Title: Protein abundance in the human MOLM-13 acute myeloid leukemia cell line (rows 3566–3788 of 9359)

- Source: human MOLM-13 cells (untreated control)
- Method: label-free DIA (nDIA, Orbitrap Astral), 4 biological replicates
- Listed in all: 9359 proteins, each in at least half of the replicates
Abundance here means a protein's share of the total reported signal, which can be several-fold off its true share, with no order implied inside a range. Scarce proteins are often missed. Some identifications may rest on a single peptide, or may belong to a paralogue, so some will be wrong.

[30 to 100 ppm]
- AAR2
- ABCC4
- ACSL5
- ACSS1
- ADD2
- AGO1
- AGTRAP
- ANAPC2
- ARIH1
- ARL5B
- ASPSCR1
- ATAD2B
- ATP5F1E/ATP5F1EP2
- ATP6V1D
- B4GALT1
- BAG4
- BDH2
- CAMK1
- CASP7
- CCDC12
- CCDC83
- CCDC97
- CCZ1B/CCZ1
- CD99
- CEP250
- CERT1
- CHI3L1
- CHURC1
- CLCN7
- CLP1
- COA3
- COG2
- COG5
- COQ6
- CSNK1E
- CTH
- CTSS
- CUX1
- CWC27
- DAGLB
- DCAF8
- DCUN1D5
- DDX31
- DEF6
- DENND1C
- DERPC
- DHFR2
- DHX57
- DNAJB12
- DNAJC17
- DOCK5
- EGLN1
- EIF4E2
- ELOVL5
- ELP4
- ELP6
- EMC4
- EPB41L1
- EPN1
- ERCC3
- ERCC6L
- EVL
- EXOC6
- EXOC8
- EYA3
- FBXO7
- FHL1
- FIGNL1
- FNBP1
- FOCAD
- FYTTD1
- GABARAPL1
- GAK
- GATD1
- GINS4
- GLIPR2
- GPATCH4
- GSTZ1
- GTPBP1
- GTPBP10
- HAX1
- HCCS
- HDAC6
- HERC1
- HIKESHI
- HOMER3
- HOOK3
- HPDL
- HSF1
- HSH2D
- HTRA2
- IL1RAP
- IMPACT
- INPP5D
- ITPR1
- KIFBP
- LAGE3
- LAT2
- LDLR
- LILRB4
- LMAN2L
- LRCH3
- LRRC20
- MAPKAPK3
- MARCHF5
- MAU2
- MBLAC2
- ME1
- MEAF6
- MED12
- MED20
- MED4
- MEF2D
- MEN1
- MGME1
- MLLT1
- MMTAG2
- MOCS2
- MOV10
- MRPL20
- MRPS14
- MSRA
- MTHFR
- MYO9A
- NAA20
- NADSYN1
- NAT1
- NCKIPSD
- NDUFB8
- NEU1
- NFU1
- NGLY1
- NUDT10
- NUP42
- NVL
- ORC5
- OSBPL1A
- PATL1
- PCF11
- PDCD2
- PDCD2L
- PET100
- PEX3
- PHKG2
- PIK3C2A
- PLXNB2
- PNPLA6
- POLR2D
- POLR3A
- POM121C
- PPP4R1
- PPP4R3B
- PRC1
- PRKCB
- PRKCI
- PSMG4
- PTK2B
- PTPRA
- QPCTL
- QTRT2
- RAB43
- RAB4A
- RAB7B
- RABL3
- RASA3
- RBX1
- RIPK1
- RNF213
- RPP38
- RPS19BP1
- RPS6KA4
- RRAGD
- RRP8
- RSL24D1
- RSRC2
- SAP130
- SCFD2
- SCYL1
- SELENOH
- SENP3
- SLC1A4
- SLC27A2
- SLC30A1
- SLC39A3
- SLC43A3
- SMAD2
- SNX20
- SORT1
- SSU72
- STON1
- SUDS3
- SURF6
- TAF2
- TAF9
- TASOR
- TCIRG1
- THADA
- TIMM21
- TMED8
- TMEM160
- TRIM33
- TSEN34
- TTC38
- TTI1
- TTI2
- TUBB3
- TXNL4A
- UBAP2
- UBE2G2
- VPS26C
- VPS52
- WDFY4
- WIZ
- XPO6
- XRCC4
- YEATS4
- YRDC
- YTHDC1
- YTHDC2
- ZC3H13
- ZFAND1
- ZNF598
- ZZEF1